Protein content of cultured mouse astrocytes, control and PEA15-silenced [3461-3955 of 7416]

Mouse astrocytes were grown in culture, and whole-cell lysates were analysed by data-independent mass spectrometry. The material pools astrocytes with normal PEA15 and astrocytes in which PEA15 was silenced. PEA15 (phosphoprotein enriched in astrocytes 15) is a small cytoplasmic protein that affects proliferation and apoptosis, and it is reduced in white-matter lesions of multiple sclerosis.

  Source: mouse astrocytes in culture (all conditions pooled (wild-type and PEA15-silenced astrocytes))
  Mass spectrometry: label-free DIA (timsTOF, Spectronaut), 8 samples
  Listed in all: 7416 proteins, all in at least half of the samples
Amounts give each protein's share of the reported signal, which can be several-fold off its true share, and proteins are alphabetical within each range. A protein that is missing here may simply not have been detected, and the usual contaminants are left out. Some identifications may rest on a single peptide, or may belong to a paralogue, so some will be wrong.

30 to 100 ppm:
  Aasdhppt
  Aass
  Abcc1
  Adam17
  Agfg1
  Ago3
  Ahcyl2
  Akap9
  Alcam
  Aldh1a2
  Amfr
  Ankle2
  Ankrd17
  Ankrd28
  Apobr
  Aqp4
  Arhgap45
  Arl2
  Armc1
  Arxes1/Arxes2
  Atg4b
  Atp13a3
  Bcar1
  Bdh2
  Bicd2
  Bin2
  Bop1
  Brd4
  Btf3l4
  Cavin3
  Cbx1
  Cby1
  Ccm2
  Ccnd1
  Cd36
  Cdc26
  Cdkn1b
  Cers2
  Cers5
  Cfap91
  Chchd1
  Chchd5
  Chl1
  Clec16a
  Clip3
  Clns1a
  Clybl
  Cog7
  Commd2
  Cpt1c
  Creb1
  Cul4b
  Cyp1b1
  Cyp2d26
  Cyp39a1
  Cyp4f14
  Cyth4
  Ddx47
  Dhodh
  Dok1
  Dvl2
  Ednrb
  Eefsec
  Eif2b4
  Eif3m
  Eif4b
  Elmod2
  Elof1
  Emg1
  ENSEMBL:ENSBTAP00000031900 (taurus) 121 kDa protein)
  Epb41l3
  Epg5
  Ephb3
  Erc1
  Etfrf1
  Exoc1
  Fads1
  Fam114a2
  Fchsd2
  Fhl2
  Fkbp7
  Flad1
  Fnbp4
  Fntb
  Gabarapl1
  Gdpd1
  Gfer
  Gfod2
  Ggact
  Glmn
  Gltp
  Gna14
  Gnpnat1
  Gpr89
  Grid2
  Gtf2a1
  Gtf2h3
  Haus5
  Herc4
  Hs2st1
  Hsdl1
  Hspa12a
  Idua
  Ift56
  Igsf1
  Iigp1
  Il3ra
  Ilkap
  Impact
  Isg20l2
  Itpkc
  Jam2
  Katnb1
  Klhl25
  Kpna6
  Las1l
  Lgals9
  Lipt2
  Lmcd1
  Lmf2
  Lmod1
  Lsm4
  Lysmd1
  Man2a2
  Mansc1
  Map2k6
  Map7d1
  Meak7
  Med21
  Mepce
  Mettl3
  Mfsd5
  Mgat2
  Mgat5
  Mgmt
  Miga2
  Mindy1
  Mob4
  Mpv17
  Mre11
  Mrps12
  Mrps27
  Mtfr1l
  Myo10
  Myo1g
  Naa30
  Nat14
  Ncapd2
  Ndufb7
  Nedd4l
  Nfs1
  Nhp2
  Nifk
  Nlrx1
  Nme7
  Nmt1
  Nosip
  Nqo2
  Nrm
  Nt5dc3
  Nt5e
  Ntan1
  Nubpl
  Numbl
  Oard1
  Ogt
  Ormdl1/Ormdl2
  Osgep
  P2rx4
  Pacs2
  Pak1
  Pakap
  Pals1
  Patl1
  Pdcd10
  Pex19
  Plce1
  Plekha7
  Plekhf1
  Plekhf2
  Polr2i
  Ppm1l
  Ppp1r2
  Ppp4c
  Prkaca
  Prkar2b
  Pros1
  Prp4k
  Psmd10
  Ptgr2
  Rabgef1
  Rabl6
  Rad50
  Raly
  Rbbp6
  Rbm4b
  Rbm8a
  Rfc2
  Rfx1
  Rfx2
  Rfx3
  Rhbdd3
  Rimoc1
  Ring1
  Ripk2
  Rnf25
  Rnf7
  Rpgr
  Rpl29
  Rsl1d1
  Saal1
  Sap30l
  Sar1a
  Sarnp
  Sars2
  Scamp2
  Sdf2l1
  Selenoi
  Siae
  Sidt2
  Sipa1l2
  Slc30a9
  Slc39a11
  Slc43a2
  Slc4a2
  Smim1
  Snap29
  Sppl2a
  Sptlc2
  Src
  Srp54
  Stag2
  Stat6
  Stk25
  Sumf1
  Supt5h
  Tars2
  Tbc1d4
  Tbc1d8b
  Tcaf2
  Tecpr1
  Tes
  Tex2
  Tfb1m
  Thap11
  Thumpd1
  Tle3
  Tlr3
  Tmco1
  Tmed2
  Tmem120a
  Tmem126a
  Tmem165
  Tmem176a
  Tom1l1
  Tp53
  Traf2
  Trappc3
  Trappc9
  Trim2
  Trip6
  Trmt6
  Tssc4
  Ttc21a
  Ttc7b
  Tubg1
  Twf2
  Tyw5
  Ube2g2
  Ube2j2
  Ube2s
  Ubr5
  Uevld
  Utp18
  Vamp5
  Vamp8
  Washc3
  Wwtr1
  Zer1
  Zfand2b
  Zzef1

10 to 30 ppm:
  Abcb10
  Acad11
  Adck1
  Adgrl2
  Ahctf1
  Alkbh8
  Ankrd49
  Antxr1
  Ap2s1
  Arhgap22
  Arhgap27
  Arid1a
  Asap1
  Aspscr1
  Atat1
  Atl1
  Bacc1
  Bltp3b
  Bola3
  Braf
  Brat1
  Cadm1
  Calb1
  Camk2n1/Camk2n2
  Ccdc40
  Ccs
  Cdk2
  Cetn3
  Clcc1
  Clec7a
  Clk3
  Cnot7
  Col12a1
  Cops3
  Csnk1g1
  Ctbs
  Ctdp1
  Cyth2
  Ddx59
  Dennd2a
  Dgkz
  Dhrs11
  Dnaja2
  Dnajc2
  Eif2b2
  Eif4a3
  Enpp1
  Epn1
  Erlec1
  Evl
  Exoc4
  Fbxo6
  Fmr1
  Folh1
  Foxred1
  Fsd1l
  Fundc2
  Gabarapl2
  Gabpa
  Gar1
  Gdap2
  Gng7
  Golga2
  Gpam
  Gpat4
  Gpatch11
  Grsf1
  Gtf2b
  Gtf2f1
  Gtf2f2
  Gtf3c2
  Gxylt1
  Hps3
  Hycc1
  Iqce
  Isg15
  Jak2
  Kank2
  Kiaa2013
  Krit1
  Lclat1
  Lemd3
  Lpcat2
  Lpl
  Lrrc14
  Mad2l1bp
  Map2k1
  Map3k5
  Med22
  Med27
  Mff
  Micall2
  Mindy3
  Mme
  Mocos
  Mrpl3
  Mrpl33
  Mrpl50
  Mrps15
  Mrps6
  Mta3
  Nat10
  Nbea
  Nckipsd
  Ndufaf5
  Nek6
  Nfatc1
  Nfyb
  Nt5c3a
  Nt5c3b
  Nt5dc1
  Nudt12
  Nudt16l1
  Optn
  Osbpl6
  Otud4
  P2rx7
  Pank4
  Paqr4
  Parl
  Pcbd2
  Pcid2
  Pdap1
  Pdcd11
  Pfdn1
  Phlda3
  Pigh
  Pigo
  Pik3ca
  Pip5k1a
  Pitpnc1
  Plcl1
  Plxdc2
  Poglut1
  Ppp4r3a
  Pradc1
  Prpf38a
  Psme4
  Psmg3
  Ptpn12
  Pxn
  Rab11fip5
  Ralb
  Ralbp1
  Rbfox2
  Rdh13
  Rftn1
  Rnf11
  Romo1
  Rpl28
  Rps6ka1
  Rwdd1
  Rxylt1
  Samd4a
  Sardh
  Sat2
  Scrn3
  Sdf4
  Selenoo
  Selenot
  Sgcd
  Sh3bp4
  Shpk
  Slc12a7
  Slc1a5
  Slc20a2
  Slc25a16
  Slc25a19
  Slc46a1
  Slc6a9
  Smad1
  Snf8
  Snrpf
  Snx8
  Spast
  Spin1
  Srek1
  Srl
  Ssh3
  Sugct
  Szrd1
  Tarbp2
  Tars3
  Tbl1xr1
  Timm10
  Tmed8
  Tmem192
  Tmub1
  Tpst2
  Trappc6a
  Trim9
  Tsc1
  Tsen15
  Ttc9
  Ubap1
  Ube2f
  Ubl7
  Ubxn1
  Uckl1
  Uhrf2
  Uqcc2
  Uxt
  Wasl
  Wdfy4
  Wdr18
  Wdr6
  Wwc1
  Zc3h18
  Zcchc8
  Zfand1
  Zmym4
  Znf185
  Znf800
  Znrd2